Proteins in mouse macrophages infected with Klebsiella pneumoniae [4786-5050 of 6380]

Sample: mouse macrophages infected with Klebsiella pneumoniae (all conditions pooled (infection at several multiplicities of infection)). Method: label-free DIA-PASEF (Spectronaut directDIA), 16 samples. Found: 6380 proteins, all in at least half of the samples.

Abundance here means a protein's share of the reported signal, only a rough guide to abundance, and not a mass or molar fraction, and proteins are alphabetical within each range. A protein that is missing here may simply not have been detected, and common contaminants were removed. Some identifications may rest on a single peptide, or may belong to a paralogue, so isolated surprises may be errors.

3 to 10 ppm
symbol	protein	matched species
Abhd10	Palmitoyl-protein thioesterase ABHD10, mitochondrial	Mus musculus
Acbd5	Acyl-CoA-binding domain-containing protein 5	Mus musculus
Acsf3	Malonate--CoA ligase ACSF3, mitochondrial	Mus musculus
Actr10	Actin-related protein 10	Mus musculus
Actr5	Actin-related protein 5	Mus musculus
Adam9	Disintegrin and metalloproteinase domain-containing protein 9	Mus musculus
Adck1	AarF domain-containing protein kinase 1	Mus musculus
Aen	Apoptosis-enhancing nuclease	Mus musculus
Agl	Glycogen debranching enzyme	Mus musculus
Agpat2	1-acyl-sn-glycerol-3-phosphate acyltransferase beta	Mus musculus
Akap8l	A-kinase anchor protein 8-like	Mus musculus
Akr1e2	1,5-anhydro-D-fructose reductase	Mus musculus
Akt2	RAC-beta serine/threonine-protein kinase	Mus musculus
Alkbh5	RNA demethylase ALKBH5	Mus musculus
Ambra1	Activating molecule in BECN1-regulated autophagy protein 1	Mus musculus
Ankle2	Ankyrin repeat and LEM domain-containing protein 2	Mus musculus
Ap5z1	AP-5 complex subunit zeta-1	Mus musculus
Arfip2	Arfaptin-2	Mus musculus
Arhgap18	Rho GTPase-activating protein 18	Mus musculus
Arhgap22	Rho GTPase-activating protein 22	Mus musculus
Arhgef10l	Rho guanine nucleotide exchange factor 10-like protein	Mus musculus
Armh3	Armadillo-like helical domain-containing protein 3	Mus musculus
Atg9a	Autophagy-related protein 9A	Mus musculus
Atp2c1	Calcium-transporting ATPase type 2C member 1	Mus musculus
Atp6v0a2	V-type proton ATPase 116 kDa subunit a 2	Mus musculus
Atp8b2	Phospholipid-transporting ATPase ID	Mus musculus
Atpaf2	ATP synthase mitochondrial F1 complex assembly factor 2	Mus musculus
Bag3	BAG family molecular chaperone regulator 3	Mus musculus
Baz2b	Bromodomain adjacent to zinc finger domain protein 2B	Mus musculus
Brip1	Fanconi anemia group J protein homolog	Mus musculus
C9orf72	Guanine nucleotide exchange factor C9orf72 homolog	Mus musculus
Cactin	Splicing factor Cactin	Mus musculus
Cand2	Cullin-associated NEDD8-dissociated protein 2	Mus musculus
Capn7	Calpain-7	Mus musculus
Cblb	E3 ubiquitin-protein ligase CBL-B	Mus musculus
Ccdc127	Coiled-coil domain-containing protein 127	Mus musculus
Ccdc25	Coiled-coil domain-containing protein 25	Mus musculus
Ccdc59	Thyroid transcription factor 1-associated protein 26	Mus musculus
Ccnh	Cyclin-H	Mus musculus
Cd9	CD9 antigen	Mus musculus
Cdk13	Cyclin-dependent kinase 13	Mus musculus
Cdk7	Cyclin-dependent kinase 7	Mus musculus
Cdkn1a	Cyclin-dependent kinase inhibitor 1	Mus musculus
Cfap36	Cilia- and flagella-associated protein 36	Mus musculus
Chd8	Chromodomain-helicase-DNA-binding protein 8	Mus musculus
Cks2	Cyclin-dependent kinases regulatory subunit 2	Mus musculus
Clk3	Dual specificity protein kinase CLK3	Mus musculus
Clk4	Dual specificity protein kinase CLK4	Mus musculus
Cr1l	Complement component receptor 1-like protein	Mus musculus
Crot	Peroxisomal carnitine O-octanoyltransferase	Mus musculus
Cstf2t	Cleavage stimulation factor subunit 2 tau variant	Mus musculus
Cuedc2	CUE domain-containing protein 2	Mus musculus
Dcakd	Dephospho-CoA kinase domain-containing protein	Mus musculus
Dcp2	m7GpppN-mRNA hydrolase	Mus musculus
Ddx59	Probable ATP-dependent RNA helicase DDX59	Mus musculus
Dennd4a	DENN domain containing 4A	Mus musculus
Dsn1	Kinetochore-associated protein DSN1 homolog	Mus musculus
Dxo	Decapping and exoribonuclease protein	Mus musculus
Echdc2	Enoyl-CoA hydratase domain-containing protein 2, mitochondrial	Mus musculus
Eef1a2	Elongation factor 1-alpha 2	Mus musculus
Eif2ak2	Interferon-induced, double-stranded RNA-activated protein kinase	Mus musculus
Elp4	Elongator complex protein 4	Mus musculus
eno	Enolase	Klebsiella pneumoniae
Epb41l1	Band 4.1-like protein 1	Mus musculus
Etv6	Transcription factor ETV6	Mus musculus
Fahd1	Oxaloacetate tautomerase FAHD1, mitochondrial	Mus musculus
Fam111a	Serine protease FAM111A	Mus musculus
Fam177a1	Protein FAM177A1	Mus musculus
Fanca	Fanconi anemia group A protein homolog	Mus musculus
Fancd2	Fanconi anemia group D2 protein homolog	Mus musculus
Fbxo38	F-box only protein 38	Mus musculus
Fbxw11	F-box/WD repeat-containing protein 11	Mus musculus
Fgd3	FYVE, RhoGEF and PH domain-containing protein 3	Mus musculus
Fhit	Bis(5'-adenosyl)-triphosphatase	Mus musculus
Fis1	Mitochondrial fission 1 protein	Mus musculus
Fkbpl	FK506-binding protein-like	Mus musculus
Flcn	Folliculin	Mus musculus
Fnbp1l	Formin-binding protein 1-like	Mus musculus
Foxo3	Forkhead box protein O3	Mus musculus
Fpgs	Folylpolyglutamate synthase, mitochondrial	Mus musculus
Frmd4b	FERM domain-containing protein 4B	Mus musculus
Ftsj1	tRNA (cytidine(32)/guanosine(34)-2'-O)-methyltransferase	Mus musculus
Gemin4	Gem (Nuclear organelle) associated protein 4	Mus musculus
Gins2	DNA replication complex GINS protein PSF2	Mus musculus
Gipc1	PDZ domain-containing protein GIPC1	Mus musculus
Gna12	Guanine nucleotide-binding protein subunit alpha-12	Mus musculus
Gnpat	Dihydroxyacetone phosphate acyltransferase	Mus musculus
Gosr1	Golgi SNAP receptor complex member 1	Mus musculus
gpmA	2,3-bisphosphoglycerate-dependent phosphoglycerate mutase	Klebsiella pneumoniae
Grap	GRB2-related adapter protein	Mus musculus
Gtf2e2	General transcription factor IIE subunit 2	Mus musculus
Gtf2h3	General transcription factor IIH subunit 3	Mus musculus
Hint3	Adenosine 5'-monophosphoramidase HINT3	Mus musculus
Hps5	BLOC-2 complex member HPS5	Mus musculus
Hps6	BLOC-2 complex member HPS6	Mus musculus
Htatsf1	17S U2 SnRNP complex component HTATSF1	Mus musculus
Ilvbl	2-hydroxyacyl-CoA lyase 2	Mus musculus
Impact	Protein IMPACT	Mus musculus
Inpp5f	Phosphatidylinositide phosphatase SAC2	Mus musculus
Ints14	Integrator complex subunit 14	Mus musculus
Jun	Transcription factor Jun	Mus musculus
Katna1	Katanin p60 ATPase-containing subunit A1	Mus musculus
Kct2	Keratinocyte-associated transmembrane protein 2	Mus musculus
Kif14	Kinesin-like protein KIF14	Mus musculus
Kif18b	Kinesin-like protein KIF18B	Mus musculus
Kif20b	Kinesin-like protein KIF20B	Mus musculus
Knstrn	Small kinetochore-associated protein	Mus musculus
Kynu	Kynureninase	Mus musculus
Lemd3	Inner nuclear membrane protein Man1	Mus musculus
Lmo2	Rhombotin-2	Mus musculus
Lrba	Lipopolysaccharide-responsive and beige-like anchor protein	Mus musculus
Lsm11	U7 snRNA-associated Sm-like protein LSm11	Mus musculus
Lsm14b	Protein LSM14 homolog B	Mus musculus
Man1a2	Mannosyl-oligosaccharide 1,2-alpha-mannosidase IB	Mus musculus
Manba	Beta-mannosidase	Mus musculus
Mapkapk3	MAP kinase-activated protein kinase 3	Mus musculus
Mea1	Male-enhanced antigen 1	Mus musculus
Med16	Mediator of RNA polymerase II transcription subunit 16	Mus musculus
Med24	Mediator of RNA polymerase II transcription subunit 24	Mus musculus
Med28	Mediator of RNA polymerase II transcription subunit 28	Mus musculus
Mettl21A	Protein N-lysine methyltransferase METTL21A	Mus musculus
Mettl8	tRNA N(3)-cytidine methyltransferase METTL8, mitochondrial	Mus musculus
Mib1	E3 ubiquitin-protein ligase MIB1	Mus musculus
Mmab	Corrinoid adenosyltransferase MMAB	Mus musculus
Mnt	Max-binding protein MNT	Mus musculus
Morc3	MORC family CW-type zinc finger protein 3	Mus musculus
Mrpl48	Large ribosomal subunit protein mL48	Mus musculus
Mrps16	Small ribosomal subunit protein bS16m	Mus musculus
Mrrf	Ribosome-recycling factor, mitochondrial	Mus musculus
Mrtfa	Myocardin-related transcription factor A	Mus musculus
Mtmr12	Myotubularin-related protein 12	Mus musculus
Mtrf1l	Peptide chain release factor 1-like, mitochondrial	Mus musculus
Mug1	Murinoglobulin-1	Mus musculus
Mycbp2	E3 ubiquitin-protein ligase MYCBP2	Mus musculus
Naa12	N-terminal amino-acid N(alpha)-acetyltransferase NatA	Mus musculus
Naip2	Baculoviral IAP repeat-containing protein 1b	Mus musculus
Nav2	Neuron navigator 2	Mus musculus
Naxd	ATP-dependent (S)-NAD(P)H-hydrate dehydratase	Mus musculus
Ndufa11	NADH dehydrogenase [ubiquinone] 1 alpha subcomplex subunit 11	Mus musculus
Nfkb1	Nuclear factor NF-kappa-B p105 subunit	Mus musculus
Notch2	Neurogenic locus notch homolog protein 2	Mus musculus
Nsun6	tRNA (cytosine(72)-C(5))-methyltransferase NSUN6	Mus musculus
Nt5c3b	7-methylguanosine phosphate-specific 5'-nucleotidase	Mus musculus
Nub1	NEDD8 ultimate buster 1	Mus musculus
ompA	Outer membrane protein A	Klebsiella pneumoniae
ompX	Outer membrane protein X	Klebsiella pneumoniae
Os9	Protein OS-9	Mus musculus
Ostm1	Osteopetrosis-associated transmembrane protein 1	Mus musculus
Pak4	Serine/threonine-protein kinase PAK 4	Mus musculus
Parp4	Protein mono-ADP-ribosyltransferase PARP4	Mus musculus
Pbx3	Pre-B-cell leukemia transcription factor 3	Mus musculus
Pcnt	Pericentrin	Mus musculus
Pdf	Peptide deformylase, mitochondrial	Mus musculus
Pdlim2	PDZ and LIM domain protein 2	Mus musculus
Pea15	Astrocytic phosphoprotein PEA-15	Mus musculus
Pex10	Peroxisome biogenesis factor 10	Mus musculus
Pex6	Peroxisomal ATPase PEX6	Mus musculus
Phf2	Lysine-specific demethylase PHF2	Mus musculus
Pik3c2a	Phosphatidylinositol 4-phosphate 3-kinase C2 domain-containing subunit alpha	Mus musculus
Pik3r6	Phosphoinositide 3-kinase regulatory subunit 6	Mus musculus
Pinx1	PIN2/TERF1-interacting telomerase inhibitor 1	Mus musculus
Pisd	Phosphatidylserine decarboxylase proenzyme, mitochondrial	Mus musculus
Plcb2	1-phosphatidylinositol 4,5-bisphosphate phosphodiesterase beta-2	Mus musculus
Plekha1	Pleckstrin homology domain-containing family A member 1	Mus musculus
Pomgnt1	Protein O-linked-mannose beta-1,2-N-acetylglucosaminyltransferase 1	Mus musculus
Pop5	Ribonuclease P/MRP protein subunit POP5	Mus musculus
Prc1	Protein regulator of cytokinesis 1	Mus musculus
Psmg4	Proteasome assembly chaperone 4	Mus musculus
Q8VE95	UPF0598 protein C8orf82 homolog	Mus musculus
Ralgapb	Ral GTPase-activating protein subunit beta	Mus musculus
Rangrf	Ran guanine nucleotide release factor	Mus musculus
Rassf5	Ras association domain-containing protein 5	Mus musculus
Rbmx2	RNA-binding motif protein, X-linked 2	Mus musculus
Rgs18	Regulator of G-protein signaling 18	Mus musculus
Rilpl2	RILP-like protein 2	Mus musculus
Riox2	Ribosomal oxygenase 2	Mus musculus
Ripor1	Rho family-interacting cell polarization regulator 1	Mus musculus
Rp1	Oxygen-regulated protein 1	Mus musculus
rplI	Large ribosomal subunit protein bL9	Klebsiella pneumoniae
rpsB	Small ribosomal subunit protein uS2	Klebsiella pneumoniae
rpsC	Small ribosomal subunit protein uS3	Klebsiella pneumoniae
rpsH	Small ribosomal subunit protein uS8	Klebsiella pneumoniae
Rrn3	RNA polymerase I-specific transcription initiation factor RRN3	Mus musculus
Rsbn1	Lysine-specific demethylase 9	Mus musculus
S100a6	Protein S100-A6	Mus musculus
Sars2	Serine--tRNA ligase, mitochondrial	Mus musculus
Scamp1	Secretory carrier-associated membrane protein 1	Mus musculus
Sinhcaf	SIN3-HDAC complex-associated factor	Mus musculus
Slc12a6	Solute carrier family 12 member 6	Mus musculus
Slc31a1	High affinity copper uptake protein 1	Mus musculus
Slc4a7	Anion exchange protein	Mus musculus
Smg1	Serine/threonine-protein kinase SMG1	Mus musculus
Smim20	Small integral membrane protein 20	Mus musculus
Snap47	Synaptosomal-associated protein 47	Mus musculus
Snx11	Sorting nexin-11	Mus musculus
Snx20	Sorting nexin-20	Mus musculus
Snx29	Sorting nexin-29	Mus musculus
Spag5	Sperm-associated antigen 5	Mus musculus
Spart	Spartin	Mus musculus
Spty2d1	Protein SPT2 homolog	Mus musculus
Sqle	Squalene monooxygenase	Mus musculus
Srcap	Snf2-related CREBBP activator protein	Mus musculus
Stag1	Cohesin subunit SA-1	Mus musculus
Stap1	Signal-transducing adaptor protein 1	Mus musculus
Stk11ip	Serine/threonine-protein kinase 11-interacting protein	Mus musculus
Suds3	Sin3 histone deacetylase corepressor complex component SDS3	Mus musculus
Sun1	SUN domain-containing protein 1	Mus musculus
Syap1	Synapse-associated protein 1	Mus musculus
Taf15	TAF15 RNA polymerase II, TATA box binding protein (TBP)-associated factor	Mus musculus
Tatdn3	Putative deoxyribonuclease TATDN3	Mus musculus
Tbc1d10b	TBC1 domain family member 10B	Mus musculus
Tec	Tyrosine-protein kinase Tec	Mus musculus
Terf2	Telomeric repeat-binding factor 2	Mus musculus
Timm10	Mitochondrial import inner membrane translocase subunit Tim10	Mus musculus
Timm17a	Mitochondrial import inner membrane translocase subunit Tim17-A	Mus musculus
Tm2d2	TM2 domain-containing protein 2	Mus musculus
Tmod1	Tropomodulin-1	Mus musculus
Tnfsf9	Tumor necrosis factor ligand superfamily member 9	Mus musculus
Tnik	Traf2 and NCK-interacting protein kinase	Mus musculus
Tpmt	Thiopurine S-methyltransferase	Mus musculus
Trit1	tRNA dimethylallyltransferase	Mus musculus
Tsc22d2/Tsc22d1	TSC22 domain family protein 2	Mus musculus
Tsen54	tRNA-splicing endonuclease subunit Sen54	Mus musculus
Tspyl1	Testis-specific Y-encoded-like protein 1	Mus musculus
Ttc5	Tetratricopeptide repeat protein 5	Mus musculus
Ttf2	Transcription termination factor 2	Mus musculus
Tubb3	Tubulin beta-3 chain	Mus musculus
Tubgcp3	Gamma-tubulin complex component 3	Mus musculus
Txnrd3	Thioredoxin reductase 3	Mus musculus
Tyw5	tRNA wybutosine-synthesizing protein 5	Mus musculus
Ubash3b	Ubiquitin-associated and SH3 domain-containing protein B	Mus musculus
Ubfd1	Ubiquitin domain-containing protein UBFD1	Mus musculus
Ubn2	Ubinuclein-2	Mus musculus
Ubr1	E3 ubiquitin-protein ligase UBR1	Mus musculus
Urb1	Nucleolar pre-ribosomal-associated protein 1	Mus musculus
Usf2	Upstream stimulatory factor 2	Mus musculus
Usp36	Ubiquitin carboxyl-terminal hydrolase 36	Mus musculus
Usp37	Ubiquitin carboxyl-terminal hydrolase 37	Mus musculus
Usp44	Ubiquitin carboxyl-terminal hydrolase 44	Mus musculus
Vamp4	Vesicle-associated membrane protein 4	Mus musculus
Virma	Protein virilizer homolog	Mus musculus
Vma12	Vacuolar ATPase assembly protein VMA12	Mus musculus
Vnn1	Pantetheinase	Mus musculus
Wac	WW domain-containing adapter protein with coiled-coil	Mus musculus
Wdr13	WD repeat-containing protein 13	Mus musculus
Wdr27	WD repeat-containing protein 27	Mus musculus
Wdr90	WD repeat-containing protein 90	Mus musculus
Wdtc1	WD and tetratricopeptide repeats protein 1	Mus musculus
Xylb	Xylulose kinase	Mus musculus
Zbtb11	Zinc finger and BTB domain-containing protein 11	Mus musculus
Zc3h7b	Zinc finger CCCH type containing 7B	Mus musculus
Zcchc2	Zinc finger CCHC domain-containing protein 2	Mus musculus
Zcchc9	Zinc finger CCHC domain-containing protein 9	Mus musculus
Zdhhc21	Palmitoyltransferase ZDHHC21	Mus musculus
Zfp36l2	mRNA decay activator protein ZFP36L2	Mus musculus
Zkscan1	Zinc finger protein with KRAB and SCAN domains 1	Mus musculus
Zmym2	Zinc finger MYM-type protein 2	Mus musculus
Zmym4	Zinc finger MYM-type protein 4	Mus musculus
Znf22	Zinc finger protein 22	Mus musculus
Znf24	Zinc finger protein 24	Mus musculus
Znf830	Zinc finger protein 830	Mus musculus
Znrf2	E3 ubiquitin-protein ligase ZNRF2	Mus musculus
Zswim8	Zinc finger SWIM domain-containing protein 8	Mus musculus
Zw10	Centromere/kinetochore protein zw10 homolog	Mus musculus
Zzef1	Zinc finger ZZ-type and EF-hand domain-containing protein 1	Mus musculus